Title: Protein content of early drug-tolerant human MCF7-TR breast cancer cells (rows 1–195 of 3134)

MCF7-TR is a tamoxifen-resistant derivative of the ER-positive MCF7 breast cancer line. Early drug-tolerant cells are those that survive a short exposure to endocrine drug without acquiring a fixed resistance mechanism. These cells received no zotatifin, an inhibitor of the translation initiation helicase eIF4A, and are the reference arm for that treatment.

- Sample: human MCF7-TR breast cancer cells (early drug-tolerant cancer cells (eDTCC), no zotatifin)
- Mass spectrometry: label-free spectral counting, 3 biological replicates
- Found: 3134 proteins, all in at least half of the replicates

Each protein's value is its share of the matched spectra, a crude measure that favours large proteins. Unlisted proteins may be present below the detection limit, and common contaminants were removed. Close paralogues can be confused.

{"gene name": "KRT18", "accession": "P05783", "description": "Keratin, type I cytoskeletal 18", "abundance (%)": 0.96}
{"gene name": "KRT8", "accession": "P05787", "description": "Keratin, type II cytoskeletal 8", "abundance (%)": 0.8}
{"gene name": "PLEC", "accession": "Q15149", "description": "Plectin", "abundance (%)": 0.63}
{"gene name": "HSPD1", "accession": "P10809", "description": "60 kDa heat shock protein, mitochondrial", "abundance (%)": 0.57}
{"gene name": "ALDOA", "accession": "P04075", "description": "Fructose-bisphosphate aldolase A", "abundance (%)": 0.52}
{"gene name": "CLTC", "accession": "Q00610", "description": "Clathrin heavy chain 1", "abundance (%)": 0.52}
{"gene name": "FASN", "accession": "P49327", "description": "Fatty acid synthase", "abundance (%)": 0.44}
{"gene name": "PKM", "accession": "P14618", "description": "Pyruvate kinase PKM", "abundance (%)": 0.43}
{"gene name": "HSP90AA1", "accession": "P07900", "description": "Heat shock protein HSP 90-alpha", "abundance (%)": 0.43}
{"gene name": "ACTG1", "accession": "P63261", "description": "Actin, cytoplasmic 2", "abundance (%)": 0.43}
{"gene name": "HSP90AB1", "accession": "P08238", "description": "Heat shock protein HSP 90-beta", "abundance (%)": 0.43}
{"gene name": "ACTB", "accession": "P60709", "description": "Actin, cytoplasmic 1", "abundance (%)": 0.42}
{"gene name": "KRT19", "accession": "P08727", "description": "Keratin, type I cytoskeletal 19", "abundance (%)": 0.4}
{"gene name": "PRKDC", "accession": "P78527", "description": "DNA-dependent protein kinase catalytic subunit", "abundance (%)": 0.4}
{"gene name": "FLNA", "accession": "P21333", "description": "Filamin-A", "abundance (%)": 0.39}
{"gene name": "GAPDH", "accession": "P04406", "description": "Glyceraldehyde-3-phosphate dehydrogenase", "abundance (%)": 0.36}
{"gene name": "HSPA5", "accession": "P11021", "description": "Endoplasmic reticulum chaperone BiP", "abundance (%)": 0.35}
{"gene name": "HSP90B1", "accession": "P14625", "description": "Endoplasmin", "abundance (%)": 0.34}
{"gene name": "NUMA1", "accession": "Q14980", "description": "Nuclear mitotic apparatus protein 1", "abundance (%)": 0.34}
{"gene name": "AHNAK", "accession": "Q09666", "description": "Neuroblast differentiation-associated protein AHNAK", "abundance (%)": 0.34}
{"gene name": "DYNC1H1", "accession": "Q14204", "description": "Cytoplasmic dynein 1 heavy chain 1", "abundance (%)": 0.32}
{"gene name": "TUBA1B", "accession": "P68363", "description": "Tubulin alpha-1B chain", "abundance (%)": 0.32}
{"gene name": "FLNB", "accession": "O75369", "description": "Filamin-B", "abundance (%)": 0.31}
{"gene name": "TUBA1C", "accession": "Q9BQE3", "description": "Tubulin alpha-1C chain", "abundance (%)": 0.3}
{"gene name": "TUBB", "accession": "P07437", "description": "Tubulin beta chain", "abundance (%)": 0.3}
{"gene name": "TUBA1A", "accession": "Q71U36", "description": "Tubulin alpha-1A chain", "abundance (%)": 0.3}
{"gene name": "HSPA8", "accession": "P11142", "description": "Heat shock cognate 71 kDa protein", "abundance (%)": 0.3}
{"gene name": "ENO1", "accession": "P06733", "description": "Alpha-enolase", "abundance (%)": 0.29}
{"gene name": "TUBB4B", "accession": "P68371", "description": "Tubulin beta-4B chain", "abundance (%)": 0.27}
{"gene name": "AARS1", "accession": "P49588", "description": "Alanine--tRNA ligase, cytoplasmic", "abundance (%)": 0.27}
{"gene name": "EPPK1", "accession": "P58107", "description": "Epiplakin", "abundance (%)": 0.27}
{"gene name": "TUBA4A", "accession": "P68366", "description": "Tubulin alpha-4A chain", "abundance (%)": 0.25}
{"gene name": "HSPA1B", "accession": "P0DMV9", "description": "Heat shock 70 kDa protein 1B", "abundance (%)": 0.24}
{"gene name": "HSPA1A", "accession": "P0DMV8", "description": "Heat shock 70 kDa protein 1A", "abundance (%)": 0.24}
{"gene name": "TUBB2B", "accession": "Q9BVA1", "description": "Tubulin beta-2B chain", "abundance (%)": 0.24}
{"gene name": "EEF2", "accession": "P13639", "description": "Elongation factor 2", "abundance (%)": 0.23}
{"gene name": "VCP", "accession": "P55072", "description": "Transitional endoplasmic reticulum ATPase", "abundance (%)": 0.23}
{"gene name": "IQGAP1", "accession": "P46940", "description": "Ras GTPase-activating-like protein IQGAP1", "abundance (%)": 0.23}
{"gene name": "TUBB2A", "accession": "Q13885", "description": "Tubulin beta-2A chain", "abundance (%)": 0.23}
{"gene name": "TUBB4A", "accession": "P04350", "description": "Tubulin beta-4A chain", "abundance (%)": 0.22}
{"gene name": "UBA1", "accession": "P22314", "description": "Ubiquitin-like modifier-activating enzyme 1", "abundance (%)": 0.22}
{"gene name": "TKT", "accession": "P29401", "description": "Transketolase", "abundance (%)": 0.22}
{"gene name": "GCN1", "accession": "Q92616", "description": "Stalled ribosome sensor GCN1", "abundance (%)": 0.22}
{"gene name": "SNRNP200", "accession": "O75643", "description": "U5 small nuclear ribonucleoprotein 200 kDa helicase", "abundance (%)": 0.21}
{"gene name": "ACTN4", "accession": "O43707", "description": "Alpha-actinin-4", "abundance (%)": 0.21}
{"gene name": "ATP5F1B", "accession": "P06576", "description": "ATP synthase F(1) complex subunit beta, mitochondrial", "abundance (%)": 0.2}
{"gene name": "HYOU1", "accession": "Q9Y4L1", "description": "Hypoxia up-regulated protein 1", "abundance (%)": 0.2}
{"gene name": "CANX", "accession": "P27824", "description": "Calnexin", "abundance (%)": 0.18}
{"gene name": "VDAC1", "accession": "P21796", "description": "Non-selective voltage-gated ion channel VDAC1", "abundance (%)": 0.18}
{"gene name": "DSP", "accession": "P15924", "description": "Desmoplakin", "abundance (%)": 0.18}
{"gene name": "MYH14", "accession": "Q7Z406", "description": "Myosin-14", "abundance (%)": 0.17}
{"gene name": "COPA", "accession": "P53621", "description": "Coatomer subunit alpha", "abundance (%)": 0.17}
{"gene name": "CALR", "accession": "P27797", "description": "Calreticulin", "abundance (%)": 0.17}
{"gene name": "EEF1A1", "accession": "P68104", "description": "Elongation factor 1-alpha 1", "abundance (%)": 0.17}
{"gene name": "SPTAN1", "accession": "Q13813", "description": "Spectrin alpha chain, non-erythrocytic 1", "abundance (%)": 0.17}
{"gene name": "HSPA1L", "accession": "P34931", "description": "Heat shock 70 kDa protein 1-like", "abundance (%)": 0.16}
{"gene name": "EEF1A2", "accession": "Q05639", "description": "Elongation factor 1-alpha 2", "abundance (%)": 0.16}
{"gene name": "HNRNPK", "accession": "P61978", "description": "Heterogeneous nuclear ribonucleoprotein K", "abundance (%)": 0.15}
{"gene name": "TUBB3", "accession": "Q13509", "description": "Tubulin beta-3 chain", "abundance (%)": 0.15}
{"gene name": "ACTN1", "accession": "P12814", "description": "Alpha-actinin-1", "abundance (%)": 0.15}
{"gene name": "ATP5F1A", "accession": "P25705", "description": "ATP synthase F(1) complex subunit alpha, mitochondrial", "abundance (%)": 0.15}
{"gene name": "HK1", "accession": "P19367", "description": "Hexokinase-1", "abundance (%)": 0.15}
{"gene name": "LRPPRC", "accession": "P42704", "description": "Leucine-rich PPR motif-containing protein, mitochondrial", "abundance (%)": 0.15}
{"gene name": "DHX9", "accession": "Q08211", "description": "ATP-dependent RNA helicase A", "abundance (%)": 0.15}
{"gene name": "HUWE1", "accession": "Q7Z6Z7", "description": "E3 ubiquitin-protein ligase HUWE1", "abundance (%)": 0.15}
{"gene name": "TLN1", "accession": "Q9Y490", "description": "Talin-1", "abundance (%)": 0.15}
{"gene name": "LMNA", "accession": "P02545", "description": "Prelamin-A/C", "abundance (%)": 0.15}
{"gene name": "TUFM", "accession": "P49411", "description": "Elongation factor Tu, mitochondrial", "abundance (%)": 0.15}
{"gene name": "TPI1", "accession": "P60174", "description": "Triosephosphate isomerase", "abundance (%)": 0.15}
{"gene name": "STAT1", "accession": "P42224", "description": "Signal transducer and activator of transcription 1-alpha/beta", "abundance (%)": 0.15}
{"gene name": "RPN2", "accession": "P04844", "description": "Dolichyl-diphosphooligosaccharide--protein glycosyltransferase subunit 2", "abundance (%)": 0.15}
{"gene name": "SHMT2", "accession": "P34897", "description": "Serine hydroxymethyltransferase, mitochondrial", "abundance (%)": 0.15}
{"gene name": "HSPB1", "accession": "P04792", "description": "Heat shock protein beta-1", "abundance (%)": 0.15}
{"gene name": "ACTA1", "accession": "P68133", "description": "Actin, alpha skeletal muscle", "abundance (%)": 0.15}
{"gene name": "ACTC1", "accession": "P68032", "description": "Actin, alpha cardiac muscle 1", "abundance (%)": 0.15}
{"gene name": "EFTUD2", "accession": "Q15029", "description": "116 kDa U5 small nuclear ribonucleoprotein component", "abundance (%)": 0.15}
{"gene name": "HSPA9", "accession": "P38646", "description": "Stress-70 protein, mitochondrial", "abundance (%)": 0.15}
{"gene name": "PGK1", "accession": "P00558", "description": "Phosphoglycerate kinase 1", "abundance (%)": 0.15}
{"gene name": "RPN1", "accession": "P04843", "description": "Dolichyl-diphosphooligosaccharide--protein glycosyltransferase subunit 1", "abundance (%)": 0.14}
{"gene name": "MYO6", "accession": "Q9UM54", "description": "Unconventional myosin-VI", "abundance (%)": 0.14}
{"gene name": "GANAB", "accession": "Q14697", "description": "Neutral alpha-glucosidase AB", "abundance (%)": 0.14}
{"gene name": "HELZ2", "accession": "Q9BYK8", "description": "3'-5' exoribonuclease HELZ2", "abundance (%)": 0.14}
{"gene name": "TRIM28", "accession": "Q13263", "description": "Transcription intermediary factor 1-beta", "abundance (%)": 0.14}
{"gene name": "COPG1", "accession": "Q9Y678", "description": "Coatomer subunit gamma-1", "abundance (%)": 0.14}
{"gene name": "GDI2", "accession": "P50395", "description": "Rab GDP dissociation inhibitor beta", "abundance (%)": 0.14}
{"gene name": "KPNB1", "accession": "Q14974", "description": "Importin subunit beta-1", "abundance (%)": 0.13}
{"gene name": "PHGDH", "accession": "O43175", "description": "D-3-phosphoglycerate dehydrogenase", "abundance (%)": 0.13}
{"gene name": "CAND1", "accession": "Q86VP6", "description": "Cullin-associated NEDD8-dissociated protein 1", "abundance (%)": 0.13}
{"gene name": "PDIA3", "accession": "P30101", "description": "Protein disulfide-isomerase A3", "abundance (%)": 0.13}
{"gene name": "CSE1L", "accession": "P55060", "description": "Exportin-2", "abundance (%)": 0.13}
{"gene name": "PDIA6", "accession": "Q15084", "description": "Protein disulfide-isomerase A6", "abundance (%)": 0.13}
{"gene name": "NPEPPS", "accession": "P55786", "description": "Puromycin-sensitive aminopeptidase", "abundance (%)": 0.13}
{"gene name": "PHB2", "accession": "Q99623", "description": "Prohibitin-2", "abundance (%)": 0.13}
{"gene name": "HNRNPA2B1", "accession": "P22626", "description": "Heterogeneous nuclear ribonucleoproteins A2/B1", "abundance (%)": 0.13}
{"gene name": "CCT2", "accession": "P78371", "description": "T-complex protein 1 subunit beta", "abundance (%)": 0.13}
{"gene name": "MDH2", "accession": "P40926", "description": "Malate dehydrogenase, mitochondrial", "abundance (%)": 0.13}
{"gene name": "H4C1", "accession": "P62805", "description": "Histone H4", "abundance (%)": 0.13}
{"gene name": "ACTG2", "accession": "P63267", "description": "Actin, gamma-enteric smooth muscle", "abundance (%)": 0.13}
{"gene name": "ACTA2", "accession": "P62736", "description": "Actin, aortic smooth muscle", "abundance (%)": 0.13}
{"gene name": "EPRS1", "accession": "P07814", "description": "Bifunctional glutamate/proline--tRNA ligase", "abundance (%)": 0.13}
{"gene name": "DPP3", "accession": "Q9NY33", "description": "Dipeptidyl peptidase 3", "abundance (%)": 0.13}
{"gene name": "PRPF8", "accession": "Q6P2Q9", "description": "Pre-mRNA-processing-splicing factor 8", "abundance (%)": 0.13}
{"gene name": "GFPT1", "accession": "Q06210", "description": "Glutamine--fructose-6-phosphate aminotransferase [isomerizing] 1", "abundance (%)": 0.12}
{"gene name": "P4HB", "accession": "P07237", "description": "Protein disulfide-isomerase", "abundance (%)": 0.12}
{"gene name": "SND1", "accession": "Q7KZF4", "description": "Staphylococcal nuclease domain-containing protein 1", "abundance (%)": 0.12}
{"gene name": "COPB2", "accession": "P35606", "description": "Coatomer subunit beta'", "abundance (%)": 0.12}
{"gene name": "ATIC", "accession": "P31939", "description": "Bifunctional purine biosynthesis protein ATIC", "abundance (%)": 0.12}
{"gene name": "VDAC2", "accession": "P45880", "description": "Non-selective voltage-gated ion channel VDAC2", "abundance (%)": 0.12}
{"gene name": "LDHA", "accession": "P00338", "description": "L-lactate dehydrogenase A chain", "abundance (%)": 0.12}
{"gene name": "CLIC1", "accession": "O00299", "description": "Chloride intracellular channel protein 1", "abundance (%)": 0.11}
{"gene name": "VCL", "accession": "P18206", "description": "Vinculin", "abundance (%)": 0.11}
{"gene name": "PHB1", "accession": "P35232", "description": "Prohibitin 1", "abundance (%)": 0.11}
{"gene name": "YWHAZ", "accession": "P63104", "description": "14-3-3 protein zeta/delta", "abundance (%)": 0.11}
{"gene name": "IMPDH2", "accession": "P12268", "description": "Inosine-5'-monophosphate dehydrogenase 2", "abundance (%)": 0.11}
{"gene name": "IMMT", "accession": "Q16891", "description": "MICOS complex subunit MIC60", "abundance (%)": 0.11}
{"gene name": "HSPH1", "accession": "Q92598", "description": "Heat shock protein 105 kDa", "abundance (%)": 0.11}
{"gene name": "IARS1", "accession": "P41252", "description": "Isoleucine--tRNA ligase, cytoplasmic", "abundance (%)": 0.11}
{"gene name": "EIF4A1", "accession": "P60842", "description": "Eukaryotic initiation factor 4A-I", "abundance (%)": 0.11}
{"gene name": "H2BC17", "accession": "P23527", "description": "Histone H2B type 1-O", "abundance (%)": 0.11}
{"gene name": "H2BC11", "accession": "P06899", "description": "Histone H2B type 1-J", "abundance (%)": 0.11}
{"gene name": "H2BC3", "accession": "P33778", "description": "Histone H2B type 1-B", "abundance (%)": 0.11}
{"gene name": "H2BC21", "accession": "Q16778", "description": "Histone H2B type 2-E", "abundance (%)": 0.11}
{"gene name": "HADHA", "accession": "P40939", "description": "Trifunctional enzyme subunit alpha, mitochondrial", "abundance (%)": 0.11}
{"gene name": "ILF3", "accession": "Q12906", "description": "Interleukin enhancer-binding factor 3", "abundance (%)": 0.11}
{"gene name": "CLTCL1", "accession": "P53675", "description": "Clathrin heavy chain 2", "abundance (%)": 0.11}
{"gene name": "RPLP0", "accession": "P05388", "description": "Large ribosomal subunit protein uL10", "abundance (%)": 0.11}
{"gene name": "HNRNPM", "accession": "P52272", "description": "Heterogeneous nuclear ribonucleoprotein M", "abundance (%)": 0.1}
{"gene name": "HSPA2", "accession": "P54652", "description": "Heat shock-related 70 kDa protein 2", "abundance (%)": 0.1}
{"gene name": "HDLBP", "accession": "Q00341", "description": "Vigilin", "abundance (%)": 0.1}
{"gene name": "ESYT1", "accession": "Q9BSJ8", "description": "Extended synaptotagmin-1", "abundance (%)": 0.1}
{"gene name": "CCT6A", "accession": "P40227", "description": "T-complex protein 1 subunit zeta", "abundance (%)": 0.1}
{"gene name": "RPS3A", "accession": "P61247", "description": "Small ribosomal subunit protein eS1", "abundance (%)": 0.1}
{"gene name": "PFKP", "accession": "Q01813", "description": "ATP-dependent 6-phosphofructokinase, platelet type", "abundance (%)": 0.1}
{"gene name": "NCL", "accession": "P19338", "description": "Nucleolin", "abundance (%)": 0.1}
{"gene name": "RNH1", "accession": "P13489", "description": "Ribonuclease inhibitor", "abundance (%)": 0.1}
{"gene name": "ACADVL", "accession": "P49748", "description": "Very long-chain specific acyl-CoA dehydrogenase, mitochondrial", "abundance (%)": 0.1}
{"gene name": "ISG15", "accession": "P05161", "description": "Ubiquitin-like protein ISG15", "abundance (%)": 0.1}
{"gene name": "H2BC12", "accession": "O60814", "description": "Histone H2B type 1-K", "abundance (%)": 0.1}
{"gene name": "YWHAE", "accession": "P62258", "description": "14-3-3 protein epsilon", "abundance (%)": 0.1}
{"gene name": "DDB1", "accession": "Q16531", "description": "DNA damage-binding protein 1", "abundance (%)": 0.1}
{"gene name": "PPIA", "accession": "P62937", "description": "Peptidyl-prolyl cis-trans isomerase A", "abundance (%)": 0.1}
{"gene name": "ANXA2", "accession": "P07355", "description": "Annexin A2", "abundance (%)": 0.1}
{"gene name": "GSR", "accession": "P00390", "description": "Glutathione reductase, mitochondrial", "abundance (%)": 0.1}
{"gene name": "ANXA5", "accession": "P08758", "description": "Annexin A5", "abundance (%)": 0.1}
{"gene name": "LAP3", "accession": "P28838", "description": "Cytosol aminopeptidase", "abundance (%)": 0.1}
{"gene name": "WARS1", "accession": "P23381", "description": "Tryptophan--tRNA ligase, cytoplasmic", "abundance (%)": 0.1}
{"gene name": "GPD2", "accession": "P43304", "description": "Glycerol-3-phosphate dehydrogenase, mitochondrial", "abundance (%)": 0.1}
{"gene name": "TCP1", "accession": "P17987", "description": "T-complex protein 1 subunit alpha", "abundance (%)": 0.1}
{"gene name": "UFL1", "accession": "O94874", "description": "E3 UFM1-protein ligase 1", "abundance (%)": 0.1}
{"gene name": "PSME1", "accession": "Q06323", "description": "Proteasome activator complex subunit 1", "abundance (%)": 0.1}
{"gene name": "H2BC26", "accession": "Q8N257", "description": "Histone H2B type 3-B", "abundance (%)": 0.1}
{"gene name": "POTEF", "accession": "A5A3E0", "description": "POTE ankyrin domain family member F", "abundance (%)": 0.1}
{"gene name": "RARS1", "accession": "P54136", "description": "Arginine--tRNA ligase, cytoplasmic", "abundance (%)": 0.1}
{"gene name": "HSPA6", "accession": "P17066", "description": "Heat shock 70 kDa protein 6", "abundance (%)": 0.1}
{"gene name": "XRCC6", "accession": "P12956", "description": "X-ray repair cross-complementing protein 6", "abundance (%)": 0.1}
{"gene name": "PRDX6", "accession": "P30041", "description": "Peroxiredoxin-6", "abundance (%)": 0.099}
{"gene name": "CCT8", "accession": "P50990", "description": "T-complex protein 1 subunit theta", "abundance (%)": 0.099}
{"gene name": "CAD", "accession": "P27708", "description": "Multifunctional protein CAD", "abundance (%)": 0.099}
{"gene name": "PRDX2", "accession": "P32119", "description": "Peroxiredoxin-2", "abundance (%)": 0.099}
{"gene name": "SYNCRIP", "accession": "O60506", "description": "Heterogeneous nuclear ribonucleoprotein Q", "abundance (%)": 0.099}
{"gene name": "CFL1", "accession": "P23528", "description": "Cofilin-1", "abundance (%)": 0.099}
{"gene name": "CTNNA1", "accession": "P35221", "description": "Catenin alpha-1", "abundance (%)": 0.099}
{"gene name": "PSMD1", "accession": "Q99460", "description": "26S proteasome non-ATPase regulatory subunit 1", "abundance (%)": 0.098}
{"gene name": "HNRNPC", "accession": "P07910", "description": "Heterogeneous nuclear ribonucleoproteins C1/C2", "abundance (%)": 0.098}
{"gene name": "MCCC2", "accession": "Q9HCC0", "description": "Methylcrotonoyl-CoA carboxylase beta chain, mitochondrial", "abundance (%)": 0.098}
{"gene name": "CNDP2", "accession": "Q96KP4", "description": "Cytosolic non-specific dipeptidase", "abundance (%)": 0.098}
{"gene name": "ETFA", "accession": "P13804", "description": "Electron transfer flavoprotein subunit alpha, mitochondrial", "abundance (%)": 0.097}
{"gene name": "SF3B1", "accession": "O75533", "description": "Splicing factor 3B subunit 1", "abundance (%)": 0.097}
{"gene name": "PA2G4", "accession": "Q9UQ80", "description": "Proliferation-associated protein 2G4", "abundance (%)": 0.097}
{"gene name": "H2AC12", "accession": "Q96KK5", "description": "Histone H2A type 1-H", "abundance (%)": 0.096}
{"gene name": "H2AC7", "accession": "P20671", "description": "Histone H2A type 1-D", "abundance (%)": 0.096}
{"gene name": "H2AC20", "accession": "Q16777", "description": "Histone H2A type 2-C", "abundance (%)": 0.096}
{"gene name": "H2AJ", "accession": "Q9BTM1", "description": "Histone H2A.J", "abundance (%)": 0.096}
{"gene name": "H2AC14", "accession": "Q99878", "description": "Histone H2A type 1-J", "abundance (%)": 0.096}
{"gene name": "H2AC11", "accession": "P0C0S8", "description": "Histone H2A type 1", "abundance (%)": 0.096}
{"gene name": "OAS3", "accession": "Q9Y6K5", "description": "2'-5'-oligoadenylate synthase 3", "abundance (%)": 0.096}
{"gene name": "CCT7", "accession": "Q99832", "description": "T-complex protein 1 subunit eta", "abundance (%)": 0.096}
{"gene name": "TPR", "accession": "P12270", "description": "Nucleoprotein TPR", "abundance (%)": 0.096}
{"gene name": "DDX60", "accession": "Q8IY21", "description": "Probable ATP-dependent RNA helicase DDX60", "abundance (%)": 0.095}
{"gene name": "UBB", "accession": "P0CG47", "description": "Polyubiquitin-B", "abundance (%)": 0.095}
{"gene name": "CCT5", "accession": "P48643", "description": "T-complex protein 1 subunit epsilon", "abundance (%)": 0.095}
{"gene name": "UBC", "accession": "P0CG48", "description": "Polyubiquitin-C", "abundance (%)": 0.095}
{"gene name": "HSD17B10", "accession": "Q99714", "description": "3-hydroxyacyl-CoA dehydrogenase type-2", "abundance (%)": 0.095}
{"gene name": "COMT", "accession": "P21964", "description": "Catechol O-methyltransferase", "abundance (%)": 0.095}
{"gene name": "PAICS", "accession": "P22234", "description": "Bifunctional phosphoribosylaminoimidazole carboxylase/phosphoribosylaminoimidazole succinocarboxamide synthetase", "abundance (%)": 0.095}
{"gene name": "ILF2", "accession": "Q12905", "description": "Interleukin enhancer-binding factor 2", "abundance (%)": 0.095}
{"gene name": "VARS1", "accession": "P26640", "description": "Valine--tRNA ligase", "abundance (%)": 0.094}
{"gene name": "MYBBP1A", "accession": "Q9BQG0", "description": "Myb-binding protein 1A", "abundance (%)": 0.094}
{"gene name": "H2AC6", "accession": "Q93077", "description": "Histone H2A type 1-C", "abundance (%)": 0.093}
{"gene name": "H2AC25", "accession": "Q7L7L0", "description": "Histone H2A type 3", "abundance (%)": 0.093}
{"gene name": "H2AC4", "accession": "P04908", "description": "Histone H2A type 1-B/E", "abundance (%)": 0.093}
{"gene name": "YARS1", "accession": "P54577", "description": "Tyrosine--tRNA ligase, cytoplasmic", "abundance (%)": 0.093}
{"gene name": "FKBP4", "accession": "Q02790", "description": "Peptidyl-prolyl cis-trans isomerase FKBP4", "abundance (%)": 0.093}
{"gene name": "CTSD", "accession": "P07339", "description": "Cathepsin D", "abundance (%)": 0.093}
{"gene name": "MYH10", "accession": "P35580", "description": "Myosin-10", "abundance (%)": 0.093}

Keratins 18 and 8 lead the list, in keeping with a luminal epithelial origin, followed by chaperones, glycolytic enzymes and cytoskeletal proteins, with keratin 19 also prominent. Tubulin isoforms share most of their peptides, so their separate values are only approximate.